Homo sapiens Cytosolic 5'-nucleotidase 1A (NT5C1A)

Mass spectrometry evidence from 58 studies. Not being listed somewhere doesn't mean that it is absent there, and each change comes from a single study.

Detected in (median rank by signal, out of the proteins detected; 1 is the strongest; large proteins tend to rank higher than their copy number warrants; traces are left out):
right atrial appendage	no. 460 of 3900 (1 study)
type 2 skeletal muscle fibers	no. 360 of 1900 (1 study)
type 1 skeletal muscle fibers	no. 560 of 1900 (1 study)
skeletal muscle fibers	no. 690 of 2300 (6 studies, 400 to 1200)
skeletal muscle	no. 740 of 2100 (15 studies, middle half 660 to 860)
soleus muscle	no. 1200 of 4700 (2 studies, 1000 to 1400)
pheochromocytoma cells	no. 1300 of 3600 (1 study)
left ventricle myocardium	no. 1200 of 2800 (1 study)
right atrium	no. 2100 of 5200 (2 studies, 2000 to 2200)
SH-SY5Y cells	no. 2600 of 7100 (8 studies, middle half 1900 to 3500)
left atrium	no. 2300 of 5300 (1 study)
muscle-tendon tissue	no. 1800 of 3000 (1 study)
heart left ventricle	no. 2500 of 5500 (3 studies, 2100 to 2800)
SK-N-BE(2) cells	no. 3100 of 7600 (1 study)
interventricular septum	no. 2700 of 5400 (1 study)
heart	no. 2500 of 4200 (1 study)
SK-N-SH cells (Homo sapiens with Japanese encephalitis virus)	no. 2200 of 3200 (1 study)
SK-N-SH cells	no. 2200 of 3300 (1 study)
SK-N-SH cells (Homo sapiens with West Nile virus)	no. 2200 of 3200 (1 study)
colon organoids	no. 3500 of 7500 (1 study)
left ventricle	no. 2900 of 5000 (5 studies, 2300 to 4100)
adrenal gland	no. 3400 of 6300 (1 study)
SK-N-BE(2)-C cells	no. 3000 of 4700 (1 study)
prefrontal cortex	no. 4100 of 8500 (1 study)
myocardium	no. 3600 of 6000 (1 study)
white matter	no. 3900 of 6900 (1 study)
cerebral cortex	no. 3700 of 5500 (1 study)
MCF-7 cells	no. 4300 of 7400 (1 study)
BE(2)-C cells	no. 4400 of 7400 (1 study)
transplanted colon organoids	no. 4200 of 6700 (1 study)
KCNR cells	no. 5700 of 8700 (1 study)

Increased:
chronic heat stress 39 °C for 4 days vs 37 °C, Hsp90β knockout [human HEK293T cells]: 3.4x (n=3)
FT671 vs DMSO, undifferentiated [human SH-SY5Y neuroblastoma cells]: 2.3x (n=3)

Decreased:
chronic heat stress 39 °C for 1 day vs 37 °C, wild type [human HEK293T cells]: 4.4x (n=3)
chronic heat stress 39 °C for 1 day vs 37 °C, Hsp90α knockout [human HEK293T cells]: 3.8x (n=3)
retinoic acid (7 days) vs vehicle [human SH-SY5Y neuroblastoma cells]: quantified only in vehicle 7 d (n=3)
retinoic acid in 10% FBS for 6 days vs undifferentiated [human SH-SY5Y neuroblastoma cells]: 1.8x (n=3)
retinoic acid then retinoic acid plus TPA in 10% FBS for 6 days vs undifferentiated [human SH-SY5Y neuroblastoma cells]: 2.8x (n=3)
retinoic acid in 3% FBS for 6 days vs undifferentiated [human SH-SY5Y neuroblastoma cells]: 2.1x (n=3)
retinoic acid then retinoic acid plus TPA in 3% FBS for 6 days vs undifferentiated [human SH-SY5Y neuroblastoma cells]: 2.2x (n=3)
long-term endurance training vs untrained, in men [vastus lateralis skeletal muscle of adult men]: 1.3x (n=9)

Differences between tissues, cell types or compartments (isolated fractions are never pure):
type II vs type I fibers, before training [Homo sapiens skeletal muscle]: 1.6x higher (n=12)
type 2 vs type 1 fibres, before training [Homo sapiens]: 1.8x higher (n=4)